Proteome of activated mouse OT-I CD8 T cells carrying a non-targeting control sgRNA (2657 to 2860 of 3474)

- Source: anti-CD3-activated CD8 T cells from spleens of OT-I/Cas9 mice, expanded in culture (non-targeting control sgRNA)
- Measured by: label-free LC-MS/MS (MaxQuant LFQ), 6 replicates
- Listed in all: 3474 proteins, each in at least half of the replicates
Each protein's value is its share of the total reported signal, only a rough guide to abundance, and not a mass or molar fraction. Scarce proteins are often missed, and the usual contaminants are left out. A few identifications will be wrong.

Stx4 [P70452]: 32 ppm; Nefh [P19246]: 32 ppm; Pusl1 [A2ADA5]: 32 ppm; Arpc1a [Q9R0Q6]: 32 ppm; Chchd1 [Q9CQA6]: 32 ppm; Sap30bp [Q02614]: 32 ppm; Samm50 [Q8BGH2]: 32 ppm; Ndufb5 [Q9CQH3]: 32 ppm; Hgh1 [Q8C3I8]: 32 ppm; Cfap36 [Q8C6E0]: 32 ppm; Rab5a [Q9CQD1]: 32 ppm; Ndufb8 [Q9D6J5]: 32 ppm; Hagh [Q99KB8]: 32 ppm; Commd8 [Q9CZG3]: 32 ppm; Prim1 [P20664]: 32 ppm; Sfr1 [Q8BP27]: 32 ppm; Pecr [Q99MZ7]: 31 ppm; Rbm4/Rbm4b [Q8C7Q4]: 31 ppm; Osbpl3 [Q9DBS9]: 31 ppm; Dhrs7b [Q99J47]: 31 ppm; Prkcq [Q02111]: 31 ppm; Rex1bd [Q9CYZ6]: 31 ppm; Sbno1 [Q689Z5]: 31 ppm; Paf1 [Q8K2T8]: 31 ppm; Sgpl1 [Q8R0X7]: 31 ppm; Pcyt1a/Pcyt1b [P49586]: 31 ppm; Setd1a [E9PYH6]: 31 ppm.
Naa30 [Q8CES0]: 31 ppm; Tjp1 [P39447]: 31 ppm; Wrnip1 [Q91XU0]: 31 ppm; Gnl1 [P36916]: 31 ppm; Selenof [Q9ERR7]: 31 ppm; Fsaf1 [Q8CIL4]: 31 ppm; Nedd1 [P33215]: 31 ppm; Hpf1 [Q8CFE2]: 31 ppm; Mrpl45 [Q9D0Q7]: 31 ppm; Gmpr2 [Q99L27]: 31 ppm; Comt [O88587]: 31 ppm; Vps16 [Q920Q4]: 31 ppm; Trex1 [Q91XB0]: 31 ppm; Exoc8 [Q6PGF7]: 31 ppm; Htatsf1 [Q8BGC0]: 31 ppm; Apeh [Q8R146]: 31 ppm; Madd [Q80U28]: 31 ppm; Tfip11 [Q9ERA6]: 31 ppm; Etfdh [Q921G7]: 31 ppm; Mtx2 [O88441]: 31 ppm; Rtf2 [Q99K95]: 30 ppm; Osbpl5 [Q9ER64]: 30 ppm; Lyrm4 [Q8K215]: 30 ppm; Ccnk [O88874]: 30 ppm; Grap [Q9CX99]: 30 ppm; Chaf1b [Q9D0N7]: 30 ppm; Agk [Q9ESW4]: 30 ppm.
Cep55 [Q8BT07]: 30 ppm; Bhlhe40 [O35185]: 30 ppm; Sars2 [Q9JJL8]: 30 ppm; Dhx33 [Q80VY9]: 30 ppm; Tsc22d4 [Q9EQN3]: 30 ppm; Cks1b [P61025]: 30 ppm; Rwdd4 [Q9CPR1]: 30 ppm; Rab5b [P61021]: 30 ppm; Mcl1 [P97287]: 30 ppm; Myo5a [Q99104]: 30 ppm; Cdk11b [P24788]: 30 ppm; Ddx49 [Q4FZF3]: 30 ppm; Atp6v1h [Q8BVE3]: 30 ppm; Dennd4b [Q3U1Y4]: 30 ppm; Dnajc10 [Q9DC23]: 30 ppm; Tnfaip8l2 [Q9D8Y7]: 30 ppm; Hdhd2 [Q3UGR5]: 30 ppm; Cetn3 [O35648]: 30 ppm; Mrpl37 [Q921S7]: 30 ppm; Ap3m1 [Q9JKC8]: 30 ppm; Pik3cd [O35904]: 30 ppm; Lig3 [P97386]: 30 ppm; Xrn1 [P97789]: 30 ppm; Ndufb9 [Q9CQJ8]: 30 ppm; Wdr55 [Q9CX97]: 30 ppm; Dus2 [Q9D7B1]: 30 ppm; Rars2 [Q3U186]: 29 ppm.
Dnaja3 [Q99M87]: 29 ppm; Csnk1a1 [Q8BK63]: 29 ppm; Rpp25l [Q99JH1]: 29 ppm; Cdkn2b [P55271]: 29 ppm; Ylpm1 [Q9R0I7]: 29 ppm; Ints4 [Q8CIM8]: 29 ppm; Cnpy4 [Q8BQ47]: 29 ppm; Alg5 [Q9DB25]: 29 ppm; Dlgap5 [Q8K4R9]: 29 ppm; Limd1 [Q9QXD8]: 29 ppm; Phf8 [Q80TJ7]: 29 ppm; Acp6 [Q8BP40]: 29 ppm; Prkaa1 [Q5EG47]: 29 ppm; Gcsh [Q91WK5]: 29 ppm; Soat1 [Q61263]: 29 ppm; Ppil2 [Q9D787]: 29 ppm; Nt5c3b [Q3UFY7]: 29 ppm; Abitram [Q80ZQ9]: 29 ppm; Nenf [Q9CQ45]: 29 ppm; Sec63 [Q8VHE0]: 29 ppm; Carnmt1 [Q80UY1]: 29 ppm; Srek1 [Q8BZX4]: 29 ppm; Tmf1 [B9EKI3]: 29 ppm; Kdm3a [Q6PCM1]: 29 ppm; Sh3glb2 [Q8R3V5]: 29 ppm; Atp5mk [Q78IK2]: 29 ppm; Med15 [Q924H2]: 29 ppm.
Stard4 [Q99JV5]: 29 ppm; Ap1g2 [O88512]: 29 ppm; Rab4b [Q91ZR1]: 29 ppm; Ufl1 [Q8CCJ3]: 29 ppm; Ctu2 [Q3U308]: 29 ppm; Atg5 [Q99J83]: 29 ppm; Mycbp2 [Q7TPH6]: 29 ppm; Mdc1 [Q5PSV9]: 29 ppm; Uri1 [Q3TLD5]: 28 ppm; Erc1 [Q99MI1]: 28 ppm; Prkaca [P05132]: 28 ppm; Rsu1 [Q01730]: 28 ppm; Dnajc17 [Q91WT4]: 28 ppm; Rilpl2 [Q99LE1]: 28 ppm; Eml2 [Q7TNG5]: 28 ppm; Osgep [Q8BWU5]: 28 ppm; Ep400 [Q8CHI8]: 28 ppm; Zc3hc1 [Q80YV2]: 28 ppm; Strn3 [Q9ERG2]: 28 ppm; Riox1 [Q9JJF3]: 28 ppm; Myd88 [P22366]: 28 ppm; Ikzf3 [O08900]: 28 ppm; Sdad1 [Q80UZ2]: 28 ppm; Dcaf1 [Q80TR8]: 28 ppm; Nsd2 [Q8BVE8]: 28 ppm; Nde1 [Q9CZA6]: 28 ppm; Mrpl51 [Q9CPY1]: 28 ppm.
Pdxp [P60487]: 28 ppm; Parp3 [Q3ULW8]: 28 ppm; Pom121 [Q8K3Z9]: 28 ppm; Stambp [Q9CQ26]: 28 ppm; Tk1 [P04184]: 28 ppm; Golm1 [Q91XA2]: 28 ppm; Zbtb32 [Q9JKD9]: 28 ppm; Fads2 [Q9Z0R9]: 28 ppm; Rabep1 [O35551]: 28 ppm; Dph2 [Q9CR25]: 28 ppm; Dctpp1 [Q9QY93]: 28 ppm; Ptp4a2 [O70274]: 28 ppm; Pnpt1 [Q8K1R3]: 28 ppm; Rcl1 [Q9JJT0]: 28 ppm; Eps15 [P42567]: 28 ppm; Hmmr [Q00547]: 28 ppm; Baz2a [Q91YE5]: 28 ppm; Scin [Q60604]: 28 ppm; Cdc123 [Q8CII2]: 28 ppm; Nrde2 [Q80XC6]: 28 ppm; Akr1c13 [Q8VC28]: 27 ppm; Q9D937 (Uncharacterized protein C11orf98 homolog): 27 ppm; Spart [Q8R1X6]: 27 ppm; Cuta [Q9CQ89]: 27 ppm; Hbs1l [Q69ZS7]: 27 ppm; Kdm5c [P41230]: 27 ppm; Dtymk [P97930]: 27 ppm.
Ntmt1 [Q8R2U4]: 27 ppm; Gbe1 [Q9D6Y9]: 27 ppm; Ythdc1 [E9Q5K9]: 27 ppm; Mettl16 [Q9CQG2]: 27 ppm; Eci2 [Q9WUR2]: 27 ppm; Ncstn [P57716]: 27 ppm; Usp47 [Q8BY87]: 27 ppm; Mmut [P16332]: 27 ppm; Prmt7 [Q922X9]: 27 ppm; Inf2 [Q0GNC1]: 27 ppm; Chd1l [Q9CXF7]: 27 ppm; Wapl [Q65Z40]: 27 ppm; Ankfy1 [Q810B6]: 27 ppm; Tapbpl [Q8VD31]: 27 ppm; Pdpk1 [Q9Z2A0]: 27 ppm; Ints1 [Q6P4S8]: 27 ppm; Hax1 [O35387]: 27 ppm; Apobec3 [Q99J72]: 27 ppm; Tamm41 [Q3TUH1]: 27 ppm; Pccb [Q99MN9]: 27 ppm; Nelfe [P19426]: 27 ppm; Cert1 [Q9EQG9]: 27 ppm; Mcat [Q8R3F5]: 27 ppm; Jmjd6 [Q9ERI5]: 27 ppm; Srgap2 [Q91Z67]: 27 ppm; Tmx3 [Q8BXZ1]: 27 ppm; Aldh16a1 [Q571I9]: 27 ppm.
Fhod1 [Q6P9Q4]: 27 ppm; Morf4l2 [Q9R0Q4]: 27 ppm; Gcc1 [Q9D4H2]: 26 ppm; Arhgef7 [Q9ES28]: 26 ppm; Irf2bpl [Q8K3X4]: 26 ppm; Os9 [Q8K2C7]: 26 ppm; Gss [P51855]: 26 ppm; Ube4b [Q9ES00]: 26 ppm; Las1l [A2BE28]: 26 ppm; Chmp3 [Q9CQ10]: 26 ppm; Pdcd4 [Q61823]: 26 ppm; Synrg [Q5SV85]: 26 ppm; Sdr39u1 [Q5M8N4]: 26 ppm; Klf13 [Q9JJZ6]: 26 ppm; Zc3h12d [Q8BIY3]: 26 ppm.